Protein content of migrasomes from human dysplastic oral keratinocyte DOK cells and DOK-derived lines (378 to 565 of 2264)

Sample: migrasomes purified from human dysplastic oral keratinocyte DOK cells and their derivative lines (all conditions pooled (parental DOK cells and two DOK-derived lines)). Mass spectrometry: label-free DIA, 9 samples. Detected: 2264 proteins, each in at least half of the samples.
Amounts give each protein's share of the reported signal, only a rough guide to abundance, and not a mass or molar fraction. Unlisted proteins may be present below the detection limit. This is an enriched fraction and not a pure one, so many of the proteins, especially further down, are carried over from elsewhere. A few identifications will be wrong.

378. DNAJB11 (DnaJ homolog subfamily B member 11); 440 ppm, annotated in: endoplasmic reticulum
379. DSTN (Destrin); 440 ppm
380. FLNA (Filamin-A); 430 ppm, annotated in: cytoplasm and cell cortex
381. ACLY (ATP-citrate synthase); 430 ppm, annotated in: cytoplasm and cytosol
382. S100A14 (Protein S100-A14); 430 ppm, annotated in: cytoplasm
383. GOT1 (Aspartate aminotransferase, cytoplasmic); 430 ppm, annotated in: cytoplasm
384. DNAJC5 (DnaJ homolog subfamily C member 5); 430 ppm, annotated in: cytoplasm and cytosol
385. GRPEL1 (GrpE protein homolog 1, mitochondrial); 430 ppm, annotated in: mitochondrion
386. GNG5 (Guanine nucleotide-binding protein G(I)/G(S)/G(O) subunit gamma-5); 420 ppm, annotated in: cell membrane
387. PYGL (Glycogen phosphorylase, liver form); 420 ppm, annotated in: cytoplasm and cytosol
388. TFRC (Transferrin receptor protein 1); 420 ppm, annotated in: cell membrane and melanosome
389. PRNP (Major prion protein); 420 ppm, annotated in: cell membrane and Golgi
390. ATP5PO (ATP synthase peripheral stalk subunit OSCP, mitochondrial); 420 ppm, annotated in: mitochondrion
391. PSMA6 (Proteasome subunit alpha type-6); 420 ppm, annotated in: cytoplasm and nucleus
392. NDUFA12 (NADH dehydrogenase [ubiquinone] 1 alpha subcomplex subunit 12); 420 ppm, annotated in: mitochondrion
393. PCYOX1 (Prenylcysteine oxidase 1); 420 ppm, annotated in: lysosome
394. BCAP31 (B-cell receptor-associated protein 31); 420 ppm, annotated in: endoplasmic reticulum
395. TFAM (Transcription factor A, mitochondrial); 420 ppm, annotated in: mitochondrion
396. SCARB1 (Scavenger receptor class B member 1); 410 ppm, annotated in: cell membrane and membrane
397. SLC44A1 (Choline transporter-like protein 1); 410 ppm, annotated in: cell membrane and mitochondrion
398. KRT8 (Keratin, type II cytoskeletal 8); 410 ppm, annotated in: cytoplasm and nucleus
399. EEF1D (Elongation factor 1-delta); 410 ppm, annotated in: nucleus
400. SEC61B (Protein transport protein Sec61 subunit beta); 410 ppm, annotated in: endoplasmic reticulum
401. TXNDC12 (Thioredoxin domain-containing protein 12); 410 ppm, annotated in: endoplasmic reticulum
402. OSTF1 (Osteoclast-stimulating factor 1); 410 ppm, annotated in: cytoplasm
403. GPI (Glucose-6-phosphate isomerase); 400 ppm, annotated in: cytoplasm and secreted
404. NPC1 (NPC intracellular cholesterol transporter 1); 400 ppm, annotated in: late endosome membrane and lysosome
405. GAPVD1 (GTPase-activating protein and VPS9 domain-containing protein 1); 400 ppm, annotated in: membrane and endosome
406. S100A16 (Protein S100-A16); 400 ppm, annotated in: nucleus and nucleolus
407. RAP1B (Ras-related protein Rap-1b); 400 ppm, annotated in: cell membrane and cytoplasm
408. PCNA (Proliferating cell nuclear antigen); 400 ppm, annotated in: nucleus
409. PGRMC1 (Membrane-associated progesterone receptor component 1); 390 ppm, annotated in: microsome membrane and smooth endoplasmic reticulum membrane
410. GSN (Gelsolin); 390 ppm, annotated in: cytoplasm and cytoskeleton
411. CORO1C (Coronin-1C); 390 ppm, annotated in: cell membrane and cell projection
412. CAPZA1 (F-actin-capping protein subunit alpha-1); 390 ppm, annotated in: cytoplasm and cytoskeleton
413. FKBP2 (Peptidyl-prolyl cis-trans isomerase FKBP2); 390 ppm, annotated in: endoplasmic reticulum
414. TUBB4B (Tubulin beta-4B chain); 390 ppm, annotated in: cytoplasm and cytoskeleton
415. BASP1 (Brain acid soluble protein 1); 390 ppm, annotated in: cell membrane and cell projection
416. SSR4 (Translocon-associated protein subunit delta); 390 ppm, annotated in: endoplasmic reticulum
417. SERPINB5 (Serpin B5); 390 ppm, annotated in: secreted and extracellular space
418. HSD17B10 (3-hydroxyacyl-CoA dehydrogenase type-2); 380 ppm, annotated in: mitochondrion
419. VWA8 (von Willebrand factor A domain-containing protein 8); 380 ppm, annotated in: mitochondrion and peroxisome
420. ATP5PB (ATP synthase peripheral stalk subunit b, mitochondrial); 380 ppm, annotated in: mitochondrion
421. NDUFS1 (NADH-ubiquinone oxidoreductase 75 kDa subunit, mitochondrial); 380 ppm, annotated in: mitochondrion
422. SRC (Proto-oncogene tyrosine-protein kinase Src); 380 ppm, annotated in: cell membrane and mitochondrion
423. ERP44 (Endoplasmic reticulum resident protein 44); 380 ppm, annotated in: endoplasmic reticulum
424. PDHA1 (Pyruvate dehydrogenase E1 component subunit alpha, somatic form, mitochondrial); 380 ppm, annotated in: mitochondrion
425. SEC61A1 (Protein transport protein Sec61 subunit alpha isoform 1); 380 ppm, annotated in: endoplasmic reticulum
426. MRPL28 (Large ribosomal subunit protein bL28m); 380 ppm, annotated in: mitochondrion
427. LONP1 (Lon protease homolog, mitochondrial); 380 ppm, annotated in: mitochondrion
428. YARS1 (Tyrosine--tRNA ligase, cytoplasmic); 380 ppm, annotated in: cytoplasm and nucleus
429. MDH1 (Malate dehydrogenase, cytoplasmic); 380 ppm, annotated in: cytoplasm and cytosol
430. RAB1A (Ras-related protein Rab-1A); 380 ppm, annotated in: Golgi and endoplasmic reticulum
431. G6PD (Glucose-6-phosphate 1-dehydrogenase); 370 ppm, annotated in: cytoplasm and cytosol
432. ATP5MJ (ATP synthase F(0) complex subunit j, mitochondrial); 370 ppm, annotated in: mitochondrion
433. PON2 (Serum paraoxonase/arylesterase 2); 370 ppm, annotated in: membrane
434. UQCRB (Cytochrome b-c1 complex subunit 7); 370 ppm, annotated in: mitochondrion
435. RANBP1 (Ran-specific GTPase-activating protein); 370 ppm
436. STIP1 (Stress-induced-phosphoprotein 1); 370 ppm, annotated in: cytoplasm and nucleus
437. SFXN1 (Sideroflexin-1); 370 ppm, annotated in: mitochondrion
438. CD82 (CD82 antigen); 360 ppm, annotated in: cell membrane and cytoplasmic vesicle
439. DECR1 (2,4-dienoyl-CoA reductase [(3E)-enoyl-CoA-producing], mitochondrial); 360 ppm, annotated in: mitochondrion
440. RAB5C (Ras-related protein Rab-5C); 360 ppm, annotated in: cell membrane and early endosome membrane
441. KPNB1 (Importin subunit beta-1); 360 ppm, annotated in: cytoplasm and nucleus
442. KRT17 (Keratin, type I cytoskeletal 17); 360 ppm, annotated in: cytoplasm
443. PARK7 (Parkinson disease protein 7); 350 ppm, annotated in: cell membrane and cytoplasm
444. SEC11A (Signal peptidase complex catalytic subunit SEC11A); 350 ppm, annotated in: endoplasmic reticulum
445. NT5E (5'-nucleotidase); 350 ppm, annotated in: cell membrane
446. BANF1 (Barrier-to-autointegration factor); 340 ppm, annotated in: nucleus and chromosome
447. ERO1A (ERO1-like protein alpha); 340 ppm, annotated in: endoplasmic reticulum and Golgi
448. ATP5MG (ATP synthase F(0) complex subunit g, mitochondrial); 340 ppm, annotated in: mitochondrion
449. PSMA5 (Proteasome subunit alpha type-5); 340 ppm, annotated in: cytoplasm and nucleus
450. COL17A1 (Collagen alpha-1(XVII) chain); 340 ppm, annotated in: cell junction and hemidesmosome
451. AKR7A2 (Aflatoxin B1 aldehyde reductase member 2); 340 ppm, annotated in: mitochondrion and Golgi
452. PSMD1 (26S proteasome non-ATPase regulatory subunit 1); 340 ppm
453. CCT2 (T-complex protein 1 subunit beta); 340 ppm, annotated in: cytoplasm
454. CKMT1A (Creatine kinase U-type, mitochondrial); 340 ppm, annotated in: mitochondrion
455. LASP1 (LIM and SH3 domain protein 1); 340 ppm, annotated in: cytoplasm and cell cortex
456. PCBP1 (Poly(rC)-binding protein 1); 340 ppm, annotated in: nucleus and cytoplasm
457. RPS16 (Small ribosomal subunit protein uS9); 340 ppm, annotated in: cytoplasm and nucleus
458. ERAP2 (Endoplasmic reticulum aminopeptidase 2); 340 ppm, annotated in: endoplasmic reticulum
459. UBA1 (Ubiquitin-like modifier-activating enzyme 1); 340 ppm, annotated in: cytoplasm and mitochondrion
460. TPM1 (Tropomyosin alpha-1 chain); 340 ppm, annotated in: cytoplasm and cytoskeleton
461. CYB5B (Cytochrome b5 type B); 340 ppm, annotated in: mitochondrion
462. NDUFV2 (NADH dehydrogenase [ubiquinone] flavoprotein 2, mitochondrial); 340 ppm, annotated in: mitochondrion
463. PLSCR1 (Phospholipid scramblase 1); 330 ppm, annotated in: cell membrane and nucleus
464. SHMT1 (Serine hydroxymethyltransferase, cytosolic); 330 ppm, annotated in: cytoplasm
465. HLA-B (HLA class I histocompatibility antigen, B alpha chain); 330 ppm, annotated in: cell membrane and endoplasmic reticulum
466. EEF1B2 (Elongation factor 1-beta); 330 ppm
467. LLGL1 (Lethal(2) giant larvae protein homolog 1); 330 ppm, annotated in: early endosome membrane and Golgi
468. GHITM (Growth hormone-inducible transmembrane protein); 330 ppm, annotated in: mitochondrion
469. TNKS1BP1 (182 kDa tankyrase-1-binding protein); 330 ppm, annotated in: nucleus and cytoplasm
470. ETF1 (Eukaryotic peptide chain release factor subunit 1); 330 ppm, annotated in: cytoplasm
471. RRAS (Ras-related protein R-Ras); 330 ppm, annotated in: cell membrane
472. ARF6 (ADP-ribosylation factor 6); 330 ppm, annotated in: cytoplasm and cytosol
473. NAA50 (N-alpha-acetyltransferase 50); 320 ppm, annotated in: cytoplasm and nucleus
474. SLIRP (SRA stem-loop-interacting RNA-binding protein, mitochondrial); 320 ppm, annotated in: mitochondrion and nucleus
475. MYO1D (Unconventional myosin-Id); 320 ppm, annotated in: cytoplasm and perikaryon
476. STMN1 (Stathmin); 320 ppm, annotated in: cytoplasm and cytoskeleton
477. TXNRD1 (Thioredoxin reductase 1, cytoplasmic); 320 ppm, annotated in: cytoplasm and nucleus
478. PSMA3 (Proteasome subunit alpha type-3); 320 ppm, annotated in: cytoplasm and nucleus
479. LAMA3 (Laminin subunit alpha-3); 320 ppm, annotated in: secreted and extracellular space
480. NAPA (Alpha-soluble NSF attachment protein); 320 ppm, annotated in: cell membrane
481. IARS2 (Isoleucine--tRNA ligase, mitochondrial); 320 ppm, annotated in: mitochondrion
482. PITPNB (Phosphatidylinositol transfer protein beta isoform); 320 ppm, annotated in: Golgi and endoplasmic reticulum
483. RAB1B (Ras-related protein Rab-1B); 320 ppm, annotated in: cytoplasm and membrane
484. RCN1 (Reticulocalbin-1); 310 ppm, annotated in: endoplasmic reticulum
485. ALG5 (Dolichyl-phosphate beta-glucosyltransferase); 310 ppm, annotated in: endoplasmic reticulum
486. KRT86/KRT81 (Keratin, type II cuticular Hb6); 310 ppm
487. CAPN2 (Calpain-2 catalytic subunit); 310 ppm, annotated in: cytoplasm and cell membrane
488. PRKAG1 (5'-AMP-activated protein kinase subunit gamma-1); 310 ppm
489. MYDGF (Myeloid-derived growth factor); 310 ppm, annotated in: secreted and endoplasmic reticulum
490. RPS3A (Small ribosomal subunit protein eS1); 310 ppm, annotated in: cytoplasm and nucleus
491. AK4 (Adenylate kinase 4, mitochondrial); 310 ppm, annotated in: mitochondrion
492. STRAP (Serine-threonine kinase receptor-associated protein); 310 ppm, annotated in: cytoplasm and nucleus
493. NRAS (GTPase NRas); 310 ppm, annotated in: cell membrane and Golgi
494. WDR1 (WD repeat-containing protein 1); 310 ppm, annotated in: cytoplasm and cytoskeleton
495. IFITM3 (Interferon-induced transmembrane protein 3); 310 ppm, annotated in: cell membrane and late endosome membrane
496. HNRNPA2B1 (Heterogeneous nuclear ribonucleoproteins A2/B1); 310 ppm, annotated in: nucleus and nucleoplasm
497. PPA1 (Inorganic pyrophosphatase); 310 ppm, annotated in: cytoplasm
498. CCT6A (T-complex protein 1 subunit zeta); 310 ppm, annotated in: cytoplasm
499. MYH10 (Myosin-10); 310 ppm, annotated in: cell projection and lamellipodium
500. CSNK2A1 (Casein kinase II subunit alpha); 300 ppm, annotated in: nucleus
501. SRI (Sorcin); 300 ppm, annotated in: cytoplasm and sarcoplasmic reticulum membrane
502. MIX23 (Protein MIX23); 300 ppm
503. MOGS (Mannosyl-oligosaccharide glucosidase); 300 ppm, annotated in: endoplasmic reticulum
504. NCSTN (Nicastrin); 300 ppm, annotated in: membrane and cytoplasmic vesicle membrane
505. GSTK1 (Glutathione S-transferase kappa 1); 300 ppm, annotated in: peroxisome
506. FAM3C (Protein FAM3C); 300 ppm, annotated in: secreted and cytoplasmic vesicle
507. SLC44A2 (Choline transporter-like protein 2); 300 ppm, annotated in: cell membrane and mitochondrion
508. ANXA7 (Annexin A7); 300 ppm
509. LGALS1 (Galectin-1); 300 ppm, annotated in: secreted and extracellular space
510. DDX3X (ATP-dependent RNA helicase DDX3X); 300 ppm, annotated in: cell membrane and nucleus
511. TSPO (Translocator protein); 300 ppm, annotated in: mitochondrion
512. MRPS22 (Small ribosomal subunit protein mS22); 300 ppm, annotated in: mitochondrion
513. KRT13 (Keratin, type I cytoskeletal 13); 300 ppm
514. HSPA4 (Heat shock 70 kDa protein 4); 300 ppm, annotated in: cytoplasm
515. WARS1 (Tryptophan--tRNA ligase, cytoplasmic); 300 ppm, annotated in: cytoplasm
516. RPS26 (Small ribosomal subunit protein eS26); 300 ppm, annotated in: cytoplasm and cytosol
517. GSTO1 (Glutathione S-transferase omega-1); 300 ppm, annotated in: cytoplasm and cytosol
518. CCT7 (T-complex protein 1 subunit eta); 300 ppm, annotated in: cytoplasm
519. CTNNB1 (Catenin beta-1); 290 ppm, annotated in: cytoplasm and nucleus
520. GIPC1 (PDZ domain-containing protein GIPC1); 290 ppm, annotated in: cytoplasm and membrane
521. SLC25A13 (Electrogenic aspartate/glutamate antiporter SLC25A13, mitochondrial); 290 ppm, annotated in: mitochondrion
522. UQCR10 (Cytochrome b-c1 complex subunit 9); 290 ppm, annotated in: mitochondrion
523. EHD1 (EH domain-containing protein 1); 290 ppm, annotated in: recycling endosome membrane and early endosome membrane
524. MTCH2 (Mitochondrial carrier homolog 2); 290 ppm, annotated in: mitochondrion
525. TMCO1 (Calcium load-activated calcium channel); 290 ppm, annotated in: endoplasmic reticulum and Golgi
526. CSTB (Cystatin-B); 290 ppm, annotated in: cytoplasm and nucleus
527. SLC25A11 (Mitochondrial 2-oxoglutarate/malate carrier protein); 290 ppm, annotated in: mitochondrion
528. PDCD10 (Programmed cell death protein 10); 290 ppm, annotated in: cytoplasm and Golgi
529. ATP2B4 (Plasma membrane calcium-transporting ATPase 4); 290 ppm, annotated in: cell membrane and cell projection
530. MRPL45 (Large ribosomal subunit protein mL45); 290 ppm, annotated in: mitochondrion
531. ARPC4 (Actin-related protein 2/3 complex subunit 4); 280 ppm, annotated in: cytoplasm and cytoskeleton
532. PRXL2A (Peroxiredoxin-like 2A); 280 ppm, annotated in: cytoplasm and secreted
533. SLC43A3 (Equilibrative nucleobase transporter 1); 280 ppm, annotated in: basolateral cell membrane
534. CAB39 (Calcium-binding protein 39); 280 ppm, annotated in: cytoplasm
535. SFXN3 (Sideroflexin-3); 280 ppm, annotated in: mitochondrion
536. TECR (Very-long-chain enoyl-CoA reductase); 280 ppm, annotated in: endoplasmic reticulum
537. RAB35 (Ras-related protein Rab-35); 280 ppm, annotated in: cell membrane and membrane
538. NDUFA8 (NADH dehydrogenase [ubiquinone] 1 alpha subcomplex subunit 8); 280 ppm, annotated in: mitochondrion
539. ARHGDIB (Rho GDP-dissociation inhibitor 2); 280 ppm, annotated in: cytoplasm and cytosol
540. CAPZB (F-actin-capping protein subunit beta); 280 ppm, annotated in: cytoplasm and cytoskeleton
541. NDUFS3 (NADH dehydrogenase [ubiquinone] iron-sulfur protein 3, mitochondrial); 280 ppm, annotated in: mitochondrion
542. GNG10 (Guanine nucleotide-binding protein G(I)/G(S)/G(O) subunit gamma-10); 280 ppm, annotated in: cell membrane
543. CYFIP1 (Cytoplasmic FMR1-interacting protein 1); 280 ppm, annotated in: cytoplasm and perinuclear region
544. SIGMAR1 (Sigma non-opioid intracellular receptor 1); 280 ppm, annotated in: nucleus and cytoplasmic vesicle
545. SLC38A5 (Sodium-coupled neutral amino acid transporter 5); 280 ppm, annotated in: cell membrane
546. DBNL (Drebrin-like protein); 270 ppm, annotated in: cytoplasm and cytoskeleton
547. RPL24 (Large ribosomal subunit protein eL24); 270 ppm, annotated in: cytoplasm
548. GPD2 (Glycerol-3-phosphate dehydrogenase, mitochondrial); 270 ppm, annotated in: mitochondrion
549. YWHAH (14-3-3 protein eta); 270 ppm
550. CTTN (Src substrate cortactin); 270 ppm, annotated in: cytoplasm and cytoskeleton
551. RPLP2 (Large ribosomal subunit protein P2); 270 ppm
552. RRAS2 (Ras-related protein R-Ras2); 270 ppm, annotated in: cell membrane and Golgi
553. CHMP4B (Charged multivesicular body protein 4b); 270 ppm, annotated in: cytoplasm and cytosol
554. FKBP1A (Peptidyl-prolyl cis-trans isomerase FKBP1A); 270 ppm, annotated in: cytoplasm and cytosol
555. FDXR (NADPH:adrenodoxin oxidoreductase, mitochondrial); 270 ppm, annotated in: mitochondrion
556. ADIRF (Adipogenesis regulatory factor); 270 ppm, annotated in: nucleus
557. SERPINB2 (Plasminogen activator inhibitor 2); 270 ppm, annotated in: cytoplasm and secreted
558. PTGES3 (Prostaglandin E synthase 3); 270 ppm, annotated in: cytoplasm
559. BAIAP2 (BAR/IMD domain-containing adapter protein 2); 270 ppm, annotated in: cytoplasm and membrane
560. RPL27 (Large ribosomal subunit protein eL27); 270 ppm, annotated in: cytoplasm and cytosol
561. PSMB6 (Proteasome subunit beta type-6); 260 ppm, annotated in: cytoplasm and nucleus
562. IDH3A (Isocitrate dehydrogenase [NAD] subunit alpha, mitochondrial); 260 ppm, annotated in: mitochondrion
563. GLO1 (Lactoylglutathione lyase); 260 ppm
564. RTN4 (Reticulon-4); 260 ppm, annotated in: endoplasmic reticulum and cell membrane
565. EHD2 (EH domain-containing protein 2); 260 ppm, annotated in: cell membrane and membrane